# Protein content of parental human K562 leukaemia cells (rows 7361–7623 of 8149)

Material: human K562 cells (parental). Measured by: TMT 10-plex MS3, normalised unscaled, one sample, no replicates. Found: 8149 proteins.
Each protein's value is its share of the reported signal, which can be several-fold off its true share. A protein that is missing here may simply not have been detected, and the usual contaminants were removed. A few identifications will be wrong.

7361. IFITM3 (Interferon-induced transmembrane protein 3) [Q01628] — 5.9 ppm
7362. PROS1 (Vitamin K-dependent protein S) [P07225] — 5.9 ppm
7363. RBM4B (RNA-binding protein 4B) [Q9BQ04] — 5.9 ppm
7364. PASD1 (Circadian clock protein PASD1) [Q8IV76] — 5.9 ppm
7365. LGALS3 (Galectin-3) [P17931] — 5.9 ppm
7366. BAD (Bcl2-associated agonist of cell death) [Q92934] — 5.9 ppm
7367. MT1B (Metallothionein-1B) [P07438] — 5.8 ppm
7368. ATXN7L3 (Ataxin-7-like protein 3) [Q14CW9] — 5.8 ppm
7369. MPND (MPN domain-containing protein) [Q8N594] — 5.8 ppm
7370. PDE8A (High affinity cAMP-specific and IBMX-insensitive 3',5'-cyclic phosphodiesterase 8A) [O60658] — 5.8 ppm
7371. DCLRE1B (5' exonuclease Apollo) [Q9H816] — 5.8 ppm
7372. TMEM128 (Transmembrane protein 128) [Q5BJH2] — 5.8 ppm
7373. CDKN3 (Cyclin-dependent kinase inhibitor 3) [Q16667] — 5.8 ppm
7374. ORAI1 (Calcium release-activated calcium channel protein 1) [Q96D31] — 5.8 ppm
7375. WDYHV1 (WDYHV motif containing 1) [GENCDS_ENST00000287387.6] — 5.8 ppm
7376. PIGX (GPI alpha-1,4-mannosyltransferase I, stabilizing subunit) [Q8TBF5] — 5.8 ppm
7377. RNASEK-C17orf49 (RNASEK-C17orf49 readthrough) [GENCDS_ENST00000547302.3] — 5.8 ppm
7378. B3GALT6 (Beta-1,3-galactosyltransferase 6) [Q96L58] — 5.8 ppm
7379. CD82 (CD82 antigen) [P27701] — 5.8 ppm
7380. CCDC106 (Coiled-coil domain-containing protein 106) [Q9BWC9] — 5.8 ppm
7381. HECA (Headcase protein homolog) [Q9UBI9] — 5.8 ppm
7382. ZNF91 (Zinc finger protein 91) [Q05481] — 5.8 ppm
7383. TCTEX1D2 (Tctex1 domain containing 2) [GENCDS_ENST00000325318.9] — 5.8 ppm
7384. SDCCAG3 (serologically defined colon cancer antigen 3) [GENCDS_ENST00000371725.7] — 5.8 ppm
7385. TMPPE (Transmembrane protein with metallophosphoesterase domain) [Q6ZT21] — 5.8 ppm
7386. OGG1 (N-glycosylase/DNA lyase) [O15527] — 5.8 ppm
7387. PRADC1 (Protease-associated domain-containing protein 1) [Q9BSG0] — 5.7 ppm
7388. POLR3GL (DNA-directed RNA polymerase III subunit RPC7-like) [Q9BT43] — 5.7 ppm
7389. ZBTB9 (Zinc finger and BTB domain-containing protein 9) [Q96C00] — 5.7 ppm
7390. CHPT1 (Cholinephosphotransferase 1) [Q8WUD6] — 5.7 ppm
7391. ACTA1 (Actin, alpha skeletal muscle) [P68133] — 5.7 ppm
7392. DENND1C (DENN domain-containing protein 1C) [Q8IV53] — 5.7 ppm
7393. GNG10 (Guanine nucleotide-binding protein G(I)/G(S)/G(O) subunit gamma-10) [P50151] — 5.7 ppm
7394. ZNF275 (Zinc finger protein 275) [Q9NSD4] — 5.7 ppm
7395. LMO4 (LIM domain transcription factor LMO4) [P61968] — 5.7 ppm
7396. SAMD9L (Sterile alpha motif domain-containing protein 9-like) [Q8IVG5] — 5.7 ppm
7397. FRMD8 (FERM domain-containing protein 8) [Q9BZ67] — 5.7 ppm
7398. LONRF2 (LON peptidase N-terminal domain and RING finger protein 2) [Q1L5Z9] — 5.7 ppm
7399. SH3RF1 (E3 ubiquitin-protein ligase SH3RF1) [Q7Z6J0] — 5.7 ppm
7400. TAF1A (TATA box-binding protein-associated factor RNA polymerase I subunit A) [Q15573] — 5.7 ppm
7401. SLCO4A1 (Solute carrier organic anion transporter family member 4A1) [Q96BD0] — 5.7 ppm
7402. TMEM102 (Transmembrane protein 102) [Q8N9M5] — 5.7 ppm
7403. CERS5 (Ceramide synthase 5) [Q8N5B7] — 5.7 ppm
7404. C4orf3 (chromosome 4 open reading frame 3) [GENCDS_ENST00000504110.1] — 5.7 ppm
7405. ZNF200 (Zinc finger protein 200) [P98182] — 5.7 ppm
7406. COL15A1 (Collagen alpha-1(XV) chain) [P39059] — 5.7 ppm
7407. AP1S3 (AP-1 complex subunit sigma-3) [Q96PC3] — 5.7 ppm
7408. GUCD1 (Protein GUCD1) [Q96NT3] — 5.7 ppm
7409. DNAJC24 (DnaJ homolog subfamily C member 24) [Q6P3W2] — 5.7 ppm
7410. CRYL1 (Lambda-crystallin homolog) [Q9Y2S2] — 5.6 ppm
7411. ATXN7L2 (Ataxin-7-like protein 2) [Q5T6C5] — 5.6 ppm
7412. ADCK1 (AarF domain-containing protein kinase 1) [Q86TW2] — 5.6 ppm
7413. CCDC102A (Coiled-coil domain-containing protein 102A) [Q96A19] — 5.6 ppm
7414. CD58 (Lymphocyte function-associated antigen 3) [P19256] — 5.6 ppm
7415. MAML1 (Mastermind-like protein 1) [Q92585] — 5.6 ppm
7416. WDR54 (WD repeat-containing protein 54) [Q9H977] — 5.6 ppm
7417. PYGO2 (Pygopus homolog 2) [Q9BRQ0] — 5.6 ppm
7418. TRAF3 (TNF receptor-associated factor 3) [Q13114] — 5.6 ppm
7419. ZMAT5 (Zinc finger matrin-type protein 5) [Q9UDW3] — 5.6 ppm
7420. SPATA2 (Spermatogenesis-associated protein 2) [Q9UM82] — 5.6 ppm
7421. RLIM (E3 ubiquitin-protein ligase RLIM) [Q9NVW2] — 5.6 ppm
7422. BORCS8-MEF2B (BORCS8-MEF2B readthrough) [GENCDS_ENST00000354191.8] — 5.5 ppm
7423. CRY2 (Cryptochrome-2) [Q49AN0] — 5.5 ppm
7424. RTKN (Rhotekin) [Q9BST9] — 5.5 ppm
7425. PLA2G4A (Cytosolic phospholipase A2) [P47712] — 5.5 ppm
7426. ATP13A2 (Polyamine-transporting ATPase 13A2) [Q9NQ11] — 5.5 ppm
7427. MBLAC1 (Metallo-beta-lactamase domain-containing protein 1) [A4D2B0] — 5.5 ppm
7428. RAP1GAP2 (Rap1 GTPase-activating protein 2) [Q684P5] — 5.5 ppm
7429. NAIF1 (Nuclear apoptosis-inducing factor 1) [Q69YI7] — 5.5 ppm
7430. FBXL4 (F-box/LRR-repeat protein 4) [Q9UKA2] — 5.5 ppm
7431. USP12 (Ubiquitin carboxyl-terminal hydrolase 12) [O75317] — 5.5 ppm
7432. ZNF518A (Zinc finger protein 518A) [Q6AHZ1] — 5.5 ppm
7433. PPP1R16A (Protein phosphatase 1 regulatory subunit 16A) [Q96I34] — 5.5 ppm
7434. HNRNPCL3 (Heterogeneous nuclear ribonucleoprotein C-like 3) [B7ZW38] — 5.5 ppm
7435. FBXL8 (F-box/LRR-repeat protein 8) [Q96CD0] — 5.5 ppm
7436. POLH (DNA polymerase eta) [Q9Y253] — 5.5 ppm
7437. NCBP2-AS2 (NCBP2 antisense RNA 2 (head to head)) [GENCDS_ENST00000602845.1] — 5.5 ppm
7438. PICK1 (PRKCA-binding protein) [Q9NRD5] — 5.5 ppm
7439. GNA12 (Guanine nucleotide-binding protein subunit alpha-12) [Q03113] — 5.4 ppm
7440. ABRACL (Costars family protein ABRACL) [Q9P1F3] — 5.4 ppm
7441. FAM222B (Protein FAM222B) [Q8WU58] — 5.4 ppm
7442. IKZF3 (Zinc finger protein Aiolos) [Q9UKT9] — 5.4 ppm
7443. NRBP2 (Nuclear receptor-binding protein 2) [Q9NSY0] — 5.4 ppm
7444. TSC22D3 (TSC22 domain family protein 3) [Q99576] — 5.4 ppm
7445. CDC14A (Dual specificity protein phosphatase CDC14A) [Q9UNH5] — 5.4 ppm
7446. ZSCAN29 (Zinc finger and SCAN domain-containing protein 29) [Q8IWY8] — 5.4 ppm
7447. YBEY (Endoribonuclease YbeY) [P58557] — 5.4 ppm
7448. TTLL4 (Tubulin monoglutamylase TTLL4) [Q14679] — 5.4 ppm
7449. E2F1 (Transcription factor E2F1) [Q01094] — 5.4 ppm
7450. NDRG1 (Protein NDRG1) [Q92597] — 5.4 ppm
7451. RNF41 (E3 ubiquitin-protein ligase NRDP1) [Q9H4P4] — 5.4 ppm
7452. MED31 (Mediator of RNA polymerase II transcription subunit 31) [Q9Y3C7] — 5.4 ppm
7453. TRAK1 (Trafficking kinesin-binding protein 1) [Q9UPV9] — 5.4 ppm
7454. PLCL2 (Inactive phospholipase C-like protein 2) [Q9UPR0] — 5.4 ppm
7455. FSD1L (FSD1-like protein) [Q9BXM9] — 5.3 ppm
7456. ZNF445 (Zinc finger protein 445) [P59923] — 5.3 ppm
7457. CROCC2 (Ciliary rootlet coiled-coil protein 2) [H7BZ55] — 5.3 ppm
7458. TBKBP1 (TANK-binding kinase 1-binding protein 1) [A7MCY6] — 5.3 ppm
7459. FANCF (Fanconi anemia group F protein) [Q9NPI8] — 5.3 ppm
7460. UBE2D1 (Ubiquitin-conjugating enzyme E2 D1) [P51668] — 5.3 ppm
7461. PHYKPL (5-phosphohydroxy-L-lysine phospho-lyase) [Q8IUZ5] — 5.3 ppm
7462. RGPD1 (RANBP2-like and GRIP domain-containing protein 1) [P0DJD0] — 5.3 ppm
7463. RCE1 (CAAX prenyl protease 2) [Q9Y256] — 5.3 ppm
7464. RCBTB2 (RCC1 and BTB domain-containing protein 2) [O95199] — 5.3 ppm
7465. MT-ND4 (NADH-ubiquinone oxidoreductase chain 4) [P03905] — 5.3 ppm
7466. OXLD1 (Oxidoreductase-like domain-containing protein 1) [Q5BKU9] — 5.3 ppm
7467. SLC35E1 (Solute carrier family 35 member E1) [Q96K37] — 5.3 ppm
7468. ABHD17A (Alpha/beta hydrolase domain-containing protein 17A) [Q96GS6] — 5.3 ppm
7469. MTERF2 (Transcription termination factor 2, mitochondrial) [Q49AM1] — 5.3 ppm
7470. HSPA1L (Heat shock 70 kDa protein 1-like) [P34931] — 5.2 ppm
7471. MIB2 (E3 ubiquitin-protein ligase MIB2) [Q96AX9] — 5.2 ppm
7472. MOB3B (MOB kinase activator 3B) [Q86TA1] — 5.2 ppm
7473. ACP6 (Lysophosphatidic acid phosphatase type 6) [Q9NPH0] — 5.2 ppm
7474. COBL (Protein cordon-bleu) [O75128] — 5.2 ppm
7475. CD99L2 (CD99 antigen-like protein 2) [Q8TCZ2] — 5.2 ppm
7476. SLC25A29 (Mitochondrial basic amino acids transporter) [Q8N8R3] — 5.2 ppm
7477. APPL2 (DCC-interacting protein 13-beta) [Q8NEU8] — 5.2 ppm
7478. POLM (DNA-directed DNA/RNA polymerase mu) [Q9NP87] — 5.2 ppm
7479. TICAM1 (TIR domain-containing adapter molecule 1) [Q8IUC6] — 5.2 ppm
7480. CCDC84 (coiled-coil domain containing 84) [GENCDS_ENST00000334418.5] — 5.2 ppm
7481. KYNU (Kynureninase) [Q16719] — 5.2 ppm
7482. B4GALT7 (Beta-1,4-galactosyltransferase 7) [Q9UBV7] — 5.2 ppm
7483. XRCC3 (DNA repair protein XRCC3) [O43542] — 5.2 ppm
7484. FOXM1 (Forkhead box protein M1) [Q08050] — 5.2 ppm
7485. ATP5MF (ATP synthase F(0) complex subunit f, mitochondrial) [P56134] — 5.2 ppm
7486. GALNT4 (Polypeptide N-acetylgalactosaminyltransferase 4) [Q8N4A0] — 5.1 ppm
7487. GRID2IP (Delphilin) [A4D2P6] — 5.1 ppm
7488. BOD1 (Biorientation of chromosomes in cell division protein 1) [Q96IK1] — 5.1 ppm
7489. SELENOT (Thioredoxin reductase-like selenoprotein T) [P62341] — 5.1 ppm
7490. MTBP (Mdm2-binding protein) [Q96DY7] — 5.1 ppm
7491. FAM241A (Uncharacterized protein FAM241A) [Q8N8J7] — 5.1 ppm
7492. UBXN2A (UBX domain-containing protein 2A) [P68543] — 5.1 ppm
7493. LARP1B (La-related protein 1B) [Q659C4] — 5.1 ppm
7494. COCH (Cochlin) [O43405] — 5.1 ppm
7495. UBALD2 (UBA-like domain-containing protein 2) [Q8IYN6] — 5.1 ppm
7496. UBE2L5 (Ubiquitin-conjugating enzyme E2 L5) [A0A1B0GUS4] — 5.1 ppm
7497. GLCCI1 (Glucocorticoid-induced transcript 1 protein) [Q86VQ1] — 5.1 ppm
7498. RAB11FIP5 (Rab11 family-interacting protein 5) [Q9BXF6] — 5 ppm
7499. C1orf174 (UPF0688 protein C1orf174) [Q8IYL3] — 5 ppm
7500. LTBR (Tumor necrosis factor receptor superfamily member 3) [P36941] — 5 ppm
7501. ZNF397 (Zinc finger protein 397) [Q8NF99] — 5 ppm
7502. HELQ (Helicase POLQ-like) [Q8TDG4] — 5 ppm
7503. F8A2 (coagulation factor VIII associated 2) [GENCDS_ENST00000369505.4] — 5 ppm
7504. OMA1 (Metalloendopeptidase OMA1, mitochondrial) [Q96E52] — 5 ppm
7505. KIT (Mast/stem cell growth factor receptor Kit) [P10721] — 5 ppm
7506. TMEM208 (Transmembrane protein 208) [Q9BTX3] — 5 ppm
7507. HSPA6 (Heat shock 70 kDa protein 6) [P17066] — 5 ppm
7508. FAM241B (Protein FAM241B) [Q96D05] — 5 ppm
7509. CEP162 (Centrosomal protein of 162 kDa) [Q5TB80] — 5 ppm
7510. ABHD13 (Protein ABHD13) [Q7L211] — 5 ppm
7511. ARL5B (ADP-ribosylation factor-like protein 5B) [Q96KC2] — 5 ppm
7512. CRY1 (Cryptochrome-1) [Q16526] — 5 ppm
7513. MEIOB (Meiosis-specific with OB domain-containing protein) [Q8N635] — 5 ppm
7514. RGP1 (RAB6A-GEF complex partner protein 2) [Q92546] — 5 ppm
7515. SRXN1 (Sulfiredoxin-1) [Q9BYN0] — 5 ppm
7516. RABAC1 (Prenylated Rab acceptor protein 1) [Q9UI14] — 4.9 ppm
7517. MERTK (Tyrosine-protein kinase Mer) [Q12866] — 4.9 ppm
7518. AP5S1 (AP-5 complex subunit sigma-1) [Q9NUS5] — 4.9 ppm
7519. METTL4 (N(6)-adenine-specific methyltransferase METTL4) [Q8N3J2] — 4.9 ppm
7520. RBM20 (RNA-binding protein 20) [Q5T481] — 4.9 ppm
7521. BTBD10 (BTB/POZ domain-containing protein 10) [Q9BSF8] — 4.9 ppm
7522. CEP70 (Centrosomal protein of 70 kDa) [Q8NHQ1] — 4.9 ppm
7523. KCTD17 (BTB/POZ domain-containing protein KCTD17) [Q8N5Z5] — 4.9 ppm
7524. EZH1 (Histone-lysine N-methyltransferase EZH1) [Q92800] — 4.9 ppm
7525. MBNL3 (Muscleblind-like protein 3) [Q9NUK0] — 4.9 ppm
7526. GTDC1 (tRNA-queuosine alpha-mannosyltransferase) [Q4AE62] — 4.9 ppm
7527. HDAC4 (Histone deacetylase 4) [P56524] — 4.9 ppm
7528. ARHGEF10 (Rho guanine nucleotide exchange factor 10) [O15013] — 4.9 ppm
7529. PKNOX1 (Homeobox protein PKNOX1) [P55347] — 4.9 ppm
7530. C2CD2 (C2 domain-containing protein 2) [Q9Y426] — 4.9 ppm
7531. RELL1 (RELT-like protein 1) [Q8IUW5] — 4.9 ppm
7532. ZNF7 (Zinc finger protein 7) [P17097] — 4.9 ppm
7533. TVP23C (Golgi apparatus membrane protein TVP23 homolog C) [Q96ET8] — 4.9 ppm
7534. ABHD3 (Phospholipase ABHD3) [Q8WU67] — 4.9 ppm
7535. ERCC8 (DNA excision repair protein ERCC-8) [Q13216] — 4.9 ppm
7536. PLEKHM1 (Pleckstrin homology domain-containing family M member 1) [Q9Y4G2] — 4.9 ppm
7537. LIN52 (Protein lin-52 homolog) [Q52LA3] — 4.8 ppm
7538. AREL1 (Apoptosis-resistant E3 ubiquitin protein ligase 1) [O15033] — 4.8 ppm
7539. HMX3 (Homeobox protein HMX3) [A6NHT5] — 4.8 ppm
7540. C7orf49 (chromosome 7 open reading frame 49) [GENCDS_ENST00000617987.1] — 4.8 ppm
7541. WDR25 (WD repeat-containing protein 25) [Q64LD2] — 4.8 ppm
7542. ASB7 (Ankyrin repeat and SOCS box protein 7) [Q9H672] — 4.8 ppm
7543. SH2D3C (SH2 domain-containing protein 3C) [Q8N5H7] — 4.8 ppm
7544. SNX19 (Sorting nexin-19) [Q92543] — 4.8 ppm
7545. DCAF4L2 (DDB1- and CUL4-associated factor 4-like protein 2) [Q8NA75] — 4.7 ppm
7546. MIGA1 (Mitoguardin 1) [Q8NAN2] — 4.7 ppm
7547. MAML2 (Mastermind-like protein 2) [Q8IZL2] — 4.7 ppm
7548. GAS2L1 (GAS2-like protein 1) [Q99501] — 4.7 ppm
7549. ARL4A (ADP-ribosylation factor-like protein 4A) [P40617] — 4.7 ppm
7550. PML (Protein PML) [P29590] — 4.7 ppm
7551. CNEP1R1 (Nuclear envelope phosphatase-regulatory subunit 1) [Q8N9A8] — 4.7 ppm
7552. ANO8 (Anoctamin-8) [Q9HCE9] — 4.7 ppm
7553. DSC2 (Desmocollin-2) [Q02487] — 4.7 ppm
7554. ANKRD36C (Ankyrin repeat domain-containing protein 36C) [Q5JPF3] — 4.7 ppm
7555. PEX7 (Peroxisomal targeting signal 2 receptor) [O00628] — 4.7 ppm
7556. FAM173A (family with sequence similarity 173 member A) [GENCDS_ENST00000569529.5] — 4.7 ppm
7557. GRAMD1B (Protein Aster-B) [Q3KR37] — 4.7 ppm
7558. MDM2 (E3 ubiquitin-protein ligase Mdm2) [Q00987] — 4.7 ppm
7559. IFT46 (Intraflagellar transport protein 46 homolog) [Q9NQC8] — 4.7 ppm
7560. ABHD6 (Monoacylglycerol lipase ABHD6) [Q9BV23] — 4.6 ppm
7561. SMDT1 (Essential MCU regulator, mitochondrial) [Q9H4I9] — 4.6 ppm
7562. ZSCAN31 (Zinc finger and SCAN domain-containing protein 31) [Q96LW9] — 4.6 ppm
7563. CTDNEP1 (CTD nuclear envelope phosphatase 1) [O95476] — 4.6 ppm
7564. DVL1 (Segment polarity protein dishevelled homolog DVL-1) [O14640] — 4.6 ppm
7565. ALAS2 (5-aminolevulinate synthase, erythroid-specific, mitochondrial) [P22557] — 4.6 ppm
7566. CD320 (CD320 antigen) [Q9NPF0] — 4.6 ppm
7567. DNAJC14 (DnaJ homolog subfamily C member 14) [Q6Y2X3] — 4.6 ppm
7568. CORO2B (Coronin-2B) [Q9UQ03] — 4.6 ppm
7569. UPRT (Uracil phosphoribosyltransferase homolog) [Q96BW1] — 4.6 ppm
7570. KMT5B (Histone-lysine N-methyltransferase KMT5B) [Q4FZB7] — 4.6 ppm
7571. ZNF189 (Zinc finger protein 189) [O75820] — 4.6 ppm
7572. MAP2 (Microtubule-associated protein 2) [P11137] — 4.6 ppm
7573. SCD5 (Stearoyl-CoA desaturase 5) [Q86SK9] — 4.6 ppm
7574. RNF8 (E3 ubiquitin-protein ligase RNF8) [O76064] — 4.6 ppm
7575. ZNF485 (Zinc finger protein 485) [Q8NCK3] — 4.6 ppm
7576. UTP14C (U3 small nucleolar RNA-associated protein 14 homolog C) [Q5TAP6] — 4.6 ppm
7577. CCT6B (T-complex protein 1 subunit zeta-2) [Q92526] — 4.5 ppm
7578. ADCK5 (Uncharacterized aarF domain-containing protein kinase 5) [Q3MIX3] — 4.5 ppm
7579. MLLT6 (Protein AF-17) [P55198] — 4.5 ppm
7580. ZNF335 (Zinc finger protein 335) [Q9H4Z2] — 4.5 ppm
7581. DST (Dystonin) [Q03001] — 4.5 ppm
7582. WDR19 (WD repeat-containing protein 19) [Q8NEZ3] — 4.5 ppm
7583. ZMIZ2 (Zinc finger MIZ domain-containing protein 2) [Q8NF64] — 4.5 ppm
7584. ARID5B (AT-rich interactive domain-containing protein 5B) [Q14865] — 4.5 ppm
7585. ZMAT3 (Zinc finger matrin-type protein 3) [Q9HA38] — 4.5 ppm
7586. TYW5 (tRNA wybutosine-synthesizing protein 5) [A2RUC4] — 4.5 ppm
7587. LIPA (Lysosomal acid lipase/cholesteryl ester hydrolase) [P38571] — 4.5 ppm
7588. SLC16A10 (Monocarboxylate transporter 10) [Q8TF71] — 4.5 ppm
7589. ZNF45 (Zinc finger protein 45) [Q02386] — 4.5 ppm
7590. UBE2Q2 (Ubiquitin-conjugating enzyme E2 Q2) [Q8WVN8] — 4.5 ppm
7591. RBM48 (RNA-binding protein 48) [Q5RL73] — 4.5 ppm
7592. SIMC1 (SUMO-interacting motif-containing protein 1) [Q8NDZ2] — 4.5 ppm
7593. SRGAP3 (SLIT-ROBO Rho GTPase-activating protein 3) [O43295] — 4.5 ppm
7594. TUBB1 (Tubulin beta-1 chain) [Q9H4B7] — 4.5 ppm
7595. GCH1 (GTP cyclohydrolase 1) [P30793] — 4.5 ppm
7596. WDFY2 (WD repeat and FYVE domain-containing protein 2) [Q96P53] — 4.5 ppm
7597. DIXDC1 (Dixin) [Q155Q3] — 4.4 ppm
7598. CHSY1 (Chondroitin sulfate synthase 1) [Q86X52] — 4.4 ppm
7599. DCAF12 (DDB1- and CUL4-associated factor 12) [Q5T6F0] — 4.4 ppm
7600. TNRC6C (Trinucleotide repeat-containing gene 6C protein) [Q9HCJ0] — 4.4 ppm
7601. METTL7B (methyltransferase like 7B) [GENCDS_ENST00000614691.1] — 4.4 ppm
7602. RNF170 (E3 ubiquitin-protein ligase RNF170) [Q96K19] — 4.4 ppm
7603. AC067968.1 [GENCDS_ENST00000591793.1] — 4.4 ppm
7604. CHFR (E3 ubiquitin-protein ligase CHFR) [Q96EP1] — 4.4 ppm
7605. AL139300.1 [GENCDS_ENST00000472726.2] — 4.4 ppm
7606. TULP3 (Tubby-related protein 3) [O75386] — 4.4 ppm
7607. NPRL2 (GATOR1 complex protein NPRL2) [Q8WTW4] — 4.4 ppm
7608. RGS19 (Regulator of G-protein signaling 19) [P49795] — 4.4 ppm
7609. PPM1K (Protein phosphatase Mn(2+)-dependent 1K) [Q8N3J5] — 4.4 ppm
7610. ISG20 (Interferon-stimulated gene 20 kDa protein) [Q96AZ6] — 4.4 ppm
7611. LAGE3 (EKC/KEOPS complex subunit LAGE3) [Q14657] — 4.4 ppm
7612. RBM41 (RNA-binding protein 41) [Q96IZ5] — 4.4 ppm
7613. INO80D (INO80 complex subunit D) [Q53TQ3] — 4.4 ppm
7614. PIGL (N-acetylglucosaminyl-phosphatidylinositol de-N-acetylase) [Q9Y2B2] — 4.4 ppm
7615. CADM4 (Cell adhesion molecule 4) [Q8NFZ8] — 4.4 ppm
7616. TBRG1 (Transforming growth factor beta regulator 1) [Q3YBR2] — 4.4 ppm
7617. MID1 (E3 ubiquitin-protein ligase Midline-1) [O15344] — 4.3 ppm
7618. MUTYH (Adenine DNA glycosylase) [Q9UIF7] — 4.3 ppm
7619. NEK3 (Serine/threonine-protein kinase Nek3) [P51956] — 4.3 ppm
7620. PECAM1 (Platelet endothelial cell adhesion molecule) [P16284] — 4.3 ppm
7621. TTC31 (Tetratricopeptide repeat protein 31) [Q49AM3] — 4.3 ppm
7622. ZFHX3 (Zinc finger homeobox protein 3) [Q15911] — 4.3 ppm
7623. CTC1 (CST complex subunit CTC1) [Q2NKJ3] — 4.3 ppm